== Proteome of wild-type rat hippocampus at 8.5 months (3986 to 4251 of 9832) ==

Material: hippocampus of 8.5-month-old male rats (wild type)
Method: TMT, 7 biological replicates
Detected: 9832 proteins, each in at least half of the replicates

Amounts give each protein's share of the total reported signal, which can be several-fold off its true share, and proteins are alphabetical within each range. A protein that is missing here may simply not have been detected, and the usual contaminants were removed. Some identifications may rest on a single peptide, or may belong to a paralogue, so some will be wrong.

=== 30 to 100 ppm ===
Aamdc
Aamp
Aarsd1
Aasdhppt
Abcc1
Abhd3
Abhd4
Acy3
Akr1c15
Akt1s1
Apoh
Armcx3
Atg4b
Atg5
Atp6ap1
Bnip1
Bri3bp
C1h19orf12
C1ql3
C9orf72
Ccdc141
Ccdc43
Ccs
Cdc42ep1
Cdh8
Cdk18
Cdkn1b
Cemip2
Cep131
Cep97
Cfap20
Clcc1
Clic1
Clns1a
Cnot2
Cnot4
Cnot9
Cntn4
Cntnap4
Cntrl
Cog7
Col1a1
Commd10
Coq3
Cox15
Crocc
Ctbp2
Ctsh
Cxadr
Cyp4x1
Cyth2
Dapk1
Dcakd
Ddc
Ddo
Dgke
Dhrs4
Dis3
Dmac2l
Doc2a
Dpcd
Dtx3
Dvl1
Edc3
Egfr
Ehd2
Eif2b2
Eif6
Elfn1
Eny2
F3
Fads2
Faim2
Fam13c
Fam151b
Fam171a1
Fam219a
Fam98c
Fbxl18
Fen1
Fhip2a
Foxred1
Gfer
Gfra1
Ggct
Golph3
Gopc
Gpaa1
Gstm6
Gtf2h5
Gucy1a1
Hddc2
Hecw1
Hmgn2
Hmgn3
Hook1
Hspa12b
Htatip2
Hypk
Ift22
Il1rapl1
Ilkap
Impg1
Itga1
Kbtbd2
Kbtbd3
Kcnt2
Kdm1a
Kif13b
Klf10
Kmt2d
L3hypdh
Lama2
Lias
Lmtk2
Lyrm7
Map1
Map1lc3b
Map3k20
Mapk8
Mboat7
Mfap1a
Mfn1
Mgrn1
Moxd1
Mrpl11
Mrpl15
Mrpl41
Mrpl43
Mrpl44
Mrpl46
Mrpl9
Mrps6
Msi2
Mtr
Nav3
Ncbp1
Ndufa1
Ndufaf3
Ndufaf5
Necap2
NEWGENE_621351
Nf2
Nme7
Npc1
Nptx2
Nr3c1
Ntng2
Nubpl
Nup50
Nup54
Nup85
Ogfr
Optn
Or1m1
Oxnad1
Parp14
Parva
Pate6l
Pbld
Pcdh8
Pcif1
Pdha1l1
Pex1
Phactr3
Pigt
Pin4
Pisd
Plekha7
Plg
Plscr3
Podxl
Pofut2
Ppp1cc
Ppp4c
Prcp
Prss35
Psme3ip1
Ptgr3
Qrsl1
Rab33b
Rab34
Rab3ip
Rad21
Rbck1
Rbm22
Rbm4b
Rbm6
Retsat
Rnf114
Rnf141
Rnf40
Rps6ka1
Rtkn
Rtn4rl2
Scaf8
Scd2
Scly
Scrn2
Sec11c
Sec14l1
Sema4b
Sephs1
Sfr1
Ski
Slc12a9
Slc14a1
Slc16a7
Slc7a5
Slco1c1
Smdt1
Snap23
Snapin
Snx15
Sorcs3
Sparc
Srp14
Srsf11
Ssr3
Stam2
Stau1
Stk4
Strada
Stum
Stx4
Sv2c
Svip
Sympk
Tab1
Tfip11
Thoc5
Timm29
Tinagl1
Tmco1
Tmed8
Tmem263
Tmem33
Tmem43
Tmem63b
Tnfaip8
Tp53rka
Tpp1
Trappc2b
Ttc39a
Ttc9b
Ttpal
Tubb6
Ubl7
Ubxn2b
Uck1
Uckl1
Ugt8
Ulk1
Unc5c
Urod
Vars2
Vps37b
Wdr19
Wdr59
Ythdf3
Zc3h6
Zeb2
Zfp330
Zmynd8
Znf365
Zng1